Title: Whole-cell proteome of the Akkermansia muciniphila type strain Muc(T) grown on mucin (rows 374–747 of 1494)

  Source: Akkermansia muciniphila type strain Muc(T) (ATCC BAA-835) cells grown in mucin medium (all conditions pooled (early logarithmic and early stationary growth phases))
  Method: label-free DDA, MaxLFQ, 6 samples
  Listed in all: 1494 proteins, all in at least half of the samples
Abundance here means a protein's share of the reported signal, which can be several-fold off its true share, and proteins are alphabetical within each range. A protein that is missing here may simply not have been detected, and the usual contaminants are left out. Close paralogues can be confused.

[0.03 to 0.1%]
Gene	Protein name
Amuc_0005	DUF7088 domain-containing protein
Amuc_0036	YD repeat protein
Amuc_0097	ROK family protein
Amuc_0133	ParB-like partition protein
Amuc_0140	Tyrosine--tRNA ligase
Amuc_0186	Glycoside hydrolase family 95
Amuc_0211	Uracil-DNA glycosylase superfamily
Amuc_0222	Uncharacterized protein
Amuc_0229	HEAT repeat domain-containing protein
Amuc_0237	Arsenate reductase and related
Amuc_0242	Pseudouridine synthase
Amuc_0243	Small basic protein
Amuc_0246	Transcriptional regulator MntR
Amuc_0260	Redoxin domain protein
Amuc_0268	Histidine triad (HIT) protein
Amuc_0275	Sec translocon accessory complex subunit YajC
Amuc_0283	Uncharacterized protein
Amuc_0316	TPR repeat-containing protein
Amuc_0335	ABC transporter related
Amuc_0336	TonB-dependent receptor
Amuc_0338	Uncharacterized protein
Amuc_0343	Thiol:disulfide interchange protein-like protein
Amuc_0431	Pyruvate kinase
Amuc_0435	Uncharacterized protein
Amuc_0462	Type II toxin-antitoxin system RelE/ParE family toxin
Amuc_0524	Lipoprotein
Amuc_0537	Peptidase M42 family protein
Amuc_0546	Biopolymer transport protein ExbD/TolR
Amuc_0574	Uncharacterized protein
Amuc_0578	Band 7 protein
Amuc_0585	threonine ammonia-lyase
Amuc_0595	Phospholipid/glycerol acyltransferase
Amuc_0610	Tetratricopeptide TPR_2 repeat protein
Amuc_0669	2-alkenal reductase
Amuc_0681	UDP-N-acetylmuramate
Amuc_0682	OmpA/MotB domain protein
Amuc_0693	MnmC-like methyltransferase domain-containing protein
Amuc_0698	Beta-glucanase
Amuc_0700	Lipoprotein
Amuc_0704	DUF1015 domain-containing protein
Amuc_0729	Aminoglycoside phosphotransferase
Amuc_0753	Glycosyl transferase family 8
Amuc_0769	Transglutaminase-like domain-containing protein
Amuc_0771	Beta-galactosidase
Amuc_0789	PEP-CTERM protein-sorting domain-containing protein
Amuc_0791	Pre-heme d1 synthase
Amuc_0868	Beta-hexosaminidase Amuc_0868
Amuc_0885	Dihydrolipoamide acetyltransferase component of pyruvate dehydrogenase complex
Amuc_0887	2-oxoisovalerate dehydrogenase subunit alpha
Amuc_0898	DNA topoisomerase
Amuc_0920	Glycosyl hydrolase family 109 protein 2
Amuc_0947	Biotin/lipoyl attachment domain-containing protein
Amuc_1032	beta-N-acetylhexosaminidase
Amuc_1060	Membrane-fusion protein-like protein
Amuc_1074	Sulfatase
Amuc_1106	Xaa-Pro aminopeptidase
Amuc_1122	Sulfate transporter/antisigma-factor antagonist STAS
Amuc_1127	Uncharacterized protein
Amuc_1144	Uncharacterized protein
Amuc_1161	Transcriptional regulator, MerR family
Amuc_1185	LL-diaminopimelate aminotransferase
Amuc_1187	Alpha-galactosidase
Amuc_1192	mannose-1-phosphate guanylyltransferase
Amuc_1196	DUF302 domain-containing protein
Amuc_1220	Alpha-N-acetylglucosaminidase
Amuc_1225	inorganic diphosphatase
Amuc_1240	Tetratricopeptide TPR_2 repeat protein
Amuc_1259	Lipolytic protein G-D-S-L family
Amuc_1263	Probable nicotinate-nucleotide pyrophosphorylase [carboxylating]
Amuc_1309	Aldose 1-epimerase
Amuc_1310	17 kDa surface antigen
Amuc_1397	Histidine--tRNA ligase
Amuc_1398	Hydrogenase accessory protein HypB
Amuc_1413	Capsular exopolysaccharide family
Amuc_1424	Major facilitator superfamily MFS_1
Amuc_1428	Phosphate acetyltransferase
Amuc_1435	UDP-glucose 6-dehydrogenase
Amuc_1438	Glycosyl hydrolase family 98 putative carbohydrate binding module
Amuc_1467	DOMON-like domain-containing protein
Amuc_1473	Tetratricopeptide repeat protein
Amuc_1480	Peptidase S11 D-alanyl-D-alanine carboxypeptidase 1
Amuc_1488	YicC family protein
Amuc_1498	Laccase domain-containing protein
Amuc_1516	Putative PAS/PAC sensor protein
Amuc_1519	Helicase domain protein
Amuc_1524	Prepilin-type N-terminal cleavage/methylation domain-containing protein
Amuc_1531	Anthranilate synthase
Amuc_1565	Alpha-2-macroglobulin domain protein
Amuc_1586	Type II secretion system protein E
Amuc_1597	Polyprenyl synthetase
Amuc_1616	Polysaccharide deacetylase
Amuc_1621	4-alpha-glucanotransferase
Amuc_1638	Type II and III secretion system protein
Amuc_1693	oxoglutarate dehydrogenase (succinyl-transferring)
Amuc_1703	Ferritin
Amuc_1717	Uncharacterized protein
Amuc_1718	30S ribosomal protein S21
Amuc_1726	UDP-glucuronate decarboxylase
Amuc_1776	TPR repeat-containing protein
Amuc_1785	Uncharacterized protein
Amuc_1816	Enolase C-terminal domain-containing protein
Amuc_1821	Putative SAM-dependent methyltransferase
Amuc_1835	exo-alpha-sialidase
Amuc_1850	Alanine racemase
Amuc_1869	starch synthase
Amuc_1880	Isocitrate dehydrogenase
Amuc_1947	N-acylglucosamine 2-epimerase
Amuc_2001	Putative lipoprotein
Amuc_2025	DEAD/DEAH box helicase domain protein
Amuc_2026	Beta-lactamase domain protein
Amuc_2029	Efflux transporter, RND family, MFP subunit
Amuc_2037	Iron-sulfur cluster carrier protein
Amuc_2038	PUR-alpha/beta/gamma DNA/RNA-binding
Amuc_2042	Transporter, hydrophobe/amphiphile efflux-1 (HAE1) family
Amuc_2112	Uncharacterized protein
Amuc_2119	ATPase associated with various cellular activities AAA_3
Amuc_2134	DUF4870 domain-containing protein
Amuc_2137	Nitroreductase
Amuc_2152	YD repeat protein
Amuc_2167	oligopeptidase A
argH	Argininosuccinate lyase
argJ	Arginine biosynthesis bifunctional protein ArgJ
aroB	3-dehydroquinate synthase
asnS	Asparagine--tRNA ligase
carA	Carbamoyl phosphate synthase small chain
clpP	ATP-dependent Clp protease proteolytic subunit
clpX	ATP-dependent Clp protease ATP-binding subunit ClpX
cysH	Adenosine 5'-phosphosulfate reductase
ddl	D-alanine--D-alanine ligase
def	Peptide deformylase
dnaJ	Chaperone protein DnaJ
eno	Enolase
ftsA	Cell division protein FtsA
ftsH	ATP-dependent zinc metalloprotease FtsH
gatB	Aspartyl/glutamyl-tRNA(Asn/Gln) amidotransferase subunit B
glaB	Alpha-1,3-galactosidase B
glsA	Glutaminase
grpE	Protein GrpE
gyrB	DNA gyrase subunit B
hisB	Imidazoleglycerol-phosphate dehydratase
kdsB	3-deoxy-manno-octulosonate cytidylyltransferase
leuB	3-isopropylmalate dehydrogenase
lpxA	Acyl-[acyl-carrier-protein]--UDP-N-acetylglucosamine O-acyltransferase
lpxD	UDP-3-O-acylglucosamine N-acyltransferase
lysA	Diaminopimelate decarboxylase
menB	1,4-dihydroxy-2-naphthoyl-CoA synthase
mnmG	tRNA uridine 5-carboxymethylaminomethyl modification enzyme MnmG
murE	UDP-N-acetylmuramoyl-L-alanyl-D-glutamate--2,6-diaminopimelate ligase
nuoC	NADH-quinone oxidoreductase subunit C
nuoH	NADH-quinone oxidoreductase subunit H
nusB	Transcription antitermination protein NusB
obg	GTPase Obg
panC	Pantothenate synthetase
prfA	Peptide chain release factor 1
prfB	Peptide chain release factor 2
purD	Phosphoribosylamine--glycine ligase
purN	Phosphoribosylglycinamide formyltransferase
pyrB	Aspartate carbamoyltransferase catalytic subunit
pyrE	Orotate phosphoribosyltransferase
rph	Ribonuclease PH
rpmF	Large ribosomal subunit protein bL32
rsmH	Ribosomal RNA small subunit methyltransferase H
sigA	RNA polymerase sigma factor SigA
tatA	Sec-independent protein translocase protein TatA
trpB	Tryptophan synthase beta chain

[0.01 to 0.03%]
Symbol	Name
Amuc_0037	Amino acid permease-associated region
Amuc_0058	ATP:guanido phosphotransferase
Amuc_0060	Alpha-N-acetylglucosaminidase
Amuc_0064	5-oxopent-3-ene-1,2,5-tricarboxylate decarboxylase
Amuc_0066	Putative ATP/GTP-binding protein
Amuc_0067	GatB/YqeY domain protein
Amuc_0079	Cobyrinic acid ac-diamide synthase
Amuc_0116	FAD dependent oxidoreductase
Amuc_0152	Tubulin/FtsZ GTPase
Amuc_0164	Uncharacterized protein
Amuc_0176	Peptidase S1 and S6 chymotrypsin/Hap
Amuc_0193	Cysteine desulfurase
Amuc_0194	Alpha/beta hydrolase
Amuc_0196	Serine/threonine protein kinase
Amuc_0216	Enterotoxin
Amuc_0218	P-type Ca(2+) transporter
Amuc_0238	Beta-lactamase domain protein
Amuc_0267	DUF177 domain-containing protein
Amuc_0269	Threonylcarbamoyl-AMP synthase
Amuc_0287	MotA/TolQ/ExbB proton channel
Amuc_0289	PpiC-type peptidyl-prolyl cis-trans isomerase
Amuc_0313	Glycosyltransferase RgtA/B/C/D-like domain-containing protein
Amuc_0327	Antitoxin SocA-like Panacea domain-containing protein
Amuc_0334	FtsX-like permease family protein
Amuc_0339	Phospholipid/glycerol acyltransferase
Amuc_0350	Putative ATP-binding protein
Amuc_0355	Secreted protein
Amuc_0356	Lipoprotein
Amuc_0364	Uncharacterized protein
Amuc_0366	Transcriptional regulator, NifA subfamily, Fis Family
Amuc_0369	beta-N-acetylhexosaminidase
Amuc_0371	Two component regulator propeller domain protein
Amuc_0374	DNA polymerase III subunit alpha
Amuc_0403	ABC transporter related
Amuc_0420	HEAT repeat domain-containing protein
Amuc_0425	Signal recognition particle-docking protein FtsY
Amuc_0454	Sialate O-acetylesterase domain-containing protein
Amuc_0455	Lipolytic protein G-D-S-L family
Amuc_0464	Uncharacterized protein
Amuc_0467	Nudix hydrolase domain-containing protein
Amuc_0474	3-deoxy-D-manno-octulosonic acid transferase
Amuc_0476	Uncharacterized protein
Amuc_0486	Ferric uptake regulator, Fur family
Amuc_0488	FeS assembly protein SufB
Amuc_0514	Peptidoglycan glycosyltransferase
Amuc_0520	Uncharacterized protein
Amuc_0539	Glycoside hydrolase family 2 sugar binding
Amuc_0572	XRE family transcriptional regulator
Amuc_0593	Phospholipid/glycerol acyltransferase
Amuc_0678	Organic solvent tolerance-like N-terminal domain-containing protein
Amuc_0736	Protein tyrosine phosphatase
Amuc_0739	Nodulation protein L
Amuc_0746	Protein-export membrane protein SecG
Amuc_0750	Phosphoesterase RecJ domain protein
Amuc_0793	Uncharacterized protein
Amuc_0797	Protein serine/threonine phosphatase
Amuc_0820	ErfK/YbiS/YcfS/YnhG family protein
Amuc_0821	Peptidoglycan-binding LysM
Amuc_0840	Sulfate transporter
Amuc_0847	Metal dependent phosphohydrolase
Amuc_0850	RNA methyltransferase, TrmA family
Amuc_0859	Anion transporter
Amuc_0863	Glycosyl hydrolase family 88
Amuc_0875	Glycoside hydrolase family 16
Amuc_0877	DNA repair protein RecN
Amuc_0895	Putative beta-lactamase-inhibitor-like PepSY-like domain-containing protein
Amuc_0896	uroporphyrinogen-III C-methyltransferase
Amuc_0913	Corrinoid adenosyltransferase
Amuc_0952	PEP-CTERM protein-sorting domain-containing protein
Amuc_0958	Exodeoxyribonuclease III Xth
Amuc_0965	Tetratricopeptide repeat protein
Amuc_0968	Exopolysaccharide biosynthesis polyprenyl glycosylphosphotransferase
Amuc_0988	TatD-related deoxyribonuclease
Amuc_0996	ABC transporter related
Amuc_1027	ABC transporter related
Amuc_1054	Uncharacterized protein
Amuc_1079	L-aspartate oxidase
Amuc_1103	Glutamyl aminopeptidase
Amuc_1129	Uncharacterized protein
Amuc_1177	Lipocalin family protein
Amuc_1194	DNA topoisomerase (ATP-hydrolyzing)
Amuc_1202	Lipocalin-like domain-containing protein
Amuc_1217	Lipoprotein
Amuc_1219	Uncharacterized protein
Amuc_1223	Orotidine-5'-phosphate decarboxylase
Amuc_1238	MotA/TolQ/ExbB proton channel
Amuc_1242	Inositol-1-monophosphatase
Amuc_1245	Mannose-6-phosphate isomerase
Amuc_1253	Glutamate synthase
Amuc_1262	Pyridoxamine 5'-phosphate oxidase
Amuc_1278	Sodium/hydrogen exchanger
Amuc_1280	Aminopeptidase
Amuc_1283	Outer membrane autotransporter barrel domain protein
Amuc_1286	DNA topoisomerase (ATP-hydrolyzing)
Amuc_1312	Peptidase M16 domain protein
Amuc_1361	Transcriptional regulator, XRE family
Amuc_1411	Uncharacterized protein
Amuc_1414	Polysaccharide export protein
Amuc_1440	Nitroreductase
Amuc_1465	Signal peptidase I
Amuc_1484	Thioredoxin domain-containing protein
Amuc_1486	Lipoprotein
Amuc_1495	3-dehydroquinate dehydratase
Amuc_1499	Putative sigma E regulatory protein, MucB/RseB
Amuc_1504	AMP nucleosidase
Amuc_1533	indole-3-glycerol-phosphate synthase
Amuc_1562	ATP-dependent nuclease subunit B-like protein
Amuc_1572	Citrate synthase
Amuc_1581	Glycosyl transferase family 2
Amuc_1582	Glycosyl transferase family 2
Amuc_1583	Prepilin-type N-terminal cleavage/methylation domain-containing protein
Amuc_1600	FeS assembly SUF system protein SufT
Amuc_1608	NADH-quinone oxidoreductase subunit J
Amuc_1622	Lipoprotein
Amuc_1624	NfeD-like C-terminal domain-containing protein
Amuc_1637	Alpha amylase catalytic region
Amuc_1639	AsmA-like C-terminal domain-containing protein
Amuc_1669	beta-N-acetylhexosaminidase
Amuc_1707	Type I phosphodiesterase/nucleotide pyrophosphatase
Amuc_1730	Delta-aminolevulinic acid dehydratase
Amuc_1750	LPS biosynthesis protein-like protein
Amuc_1751	1,4-alpha-glucan branching enzyme
Amuc_1753	Fe-S metabolism associated SufE
Amuc_1763	Pyridoxal phosphate homeostasis protein
Amuc_1767	Secreted protein
Amuc_1771	Aminotransferase
Amuc_1777	von Willebrand factor type A
Amuc_1789	Molecular chaperone
Amuc_1815	beta-N-acetylhexosaminidase
Amuc_1818	PUA domain containing protein
Amuc_1820	KH domain protein
Amuc_1833	L-fucose transporter
Amuc_1844	PDZ/DHR/GLGF domain protein
Amuc_1856	Metallophosphoesterase
Amuc_1859	2-dehydropantoate 2-reductase
Amuc_1910	Uncharacterized protein
Amuc_1951	NADH:flavin oxidoreductase/NADH oxidase
Amuc_1964	Homoserine dehydrogenase
Amuc_1976	Sel1 domain protein repeat-containing protein
Amuc_1994	Serine/threonine protein kinase
Amuc_2011	Alanine racemase
Amuc_2019	beta-N-acetylhexosaminidase
Amuc_2020	LAO/AO transport system ATPase
Amuc_2039	Citramalate synthase
Amuc_2046	Phosphoesterase
Amuc_2066	L-glutamate gamma-semialdehyde dehydrogenase
Amuc_2076	Cell divisionFtsK/SpoIIIE
Amuc_2078	non-specific protein-tyrosine kinase
Amuc_2100	Aminoglycoside phosphotransferase
Amuc_2111	ErfK/YbiS/YcfS/YnhG family protein
Amuc_2118	Nitrilase/cyanide hydratase and apolipoprotein N-acyltransferase
Amuc_2124	Nicotinate-nucleotide adenylyltransferase
Amuc_2128	Hydrogenase (NiFe) small subunit HydA
Amuc_2129	Nickel-dependent hydrogenase large subunit
Amuc_2133	Uncharacterized protein
Amuc_2141	Transcriptional regulator
Amuc_2146	6-carboxy-5,6,7,8-tetrahydropterin synthase
Amuc_2150	Quinolinate synthase
Amuc_2163	Sel1 domain protein repeat-containing protein
Amuc_2176	UvrABC system protein A
aroA	3-phosphoshikimate 1-carboxyvinyltransferase
aroC	Chorismate synthase
atpF	ATP synthase subunit b
bioB	Biotin synthase
cmk	Cytidylate kinase
cysS	Cysteine--tRNA ligase
dapF	Diaminopimelate epimerase
dnaX	DNA polymerase III subunit gamma/tau
dxr	1-deoxy-D-xylulose 5-phosphate reductoisomerase
fucK	L-fuculokinase
gatC	Aspartyl/glutamyl-tRNA(Asn/Gln) amidotransferase subunit C
gpmA	2,3-bisphosphoglycerate-dependent phosphoglycerate mutase
gpsA	Glycerol-3-phosphate dehydrogenase
hflX	GTPase HflX
hisF	Imidazole glycerol phosphate synthase subunit HisF
hisH	Imidazole glycerol phosphate synthase subunit HisH
hldE	Bifunctional protein HldE
infA	Translation initiation factor IF-1
ispF	2-C-methyl-D-erythritol 2,4-cyclodiphosphate synthase
ispH	4-hydroxy-3-methylbut-2-enyl diphosphate reductase
lepA	Elongation factor 4
ligA	DNA ligase
miaB	tRNA-2-methylthio-N(6)-dimethylallyladenosine synthase
mraZ	Transcriptional regulator MraZ
msrB	Multifunctional fusion protein
murA	UDP-N-acetylglucosamine 1-carboxyvinyltransferase
murB	Multifunctional fusion protein
murD	UDP-N-acetylmuramoylalanine--D-glutamate ligase
murG	UDP-N-acetylglucosamine--N-acetylmuramyl-(pentapeptide) pyrophosphoryl-undecaprenol N-acetylglucosamine transferase
nadK	NAD kinase
nrdR	Transcriptional repressor NrdR
nuoB	NADH-quinone oxidoreductase subunit B
panB	3-methyl-2-oxobutanoate hydroxymethyltransferase
pdxJ	Pyridoxine 5'-phosphate synthase
pfp	Pyrophosphate--fructose 6-phosphate 1-phosphotransferase
ppk	Polyphosphate kinase
pyrD	Dihydroorotate dehydrogenase (quinone)
pyrR	Bifunctional protein PyrR
queF	NADPH-dependent 7-cyano-7-deazaguanine reductase
rho	Transcription termination factor Rho
rimO	Ribosomal protein uS12 methylthiotransferase RimO
rnr	Ribonuclease R
rsfS	Ribosomal silencing factor RsfS
rsmA	Ribosomal RNA small subunit methyltransferase A
rsmI	Ribosomal RNA small subunit methyltransferase I
speA	Biosynthetic arginine decarboxylase
thiG	Thiazole synthase
trmD	tRNA (guanine-N(1)-)-methyltransferase
trpA	Tryptophan synthase alpha chain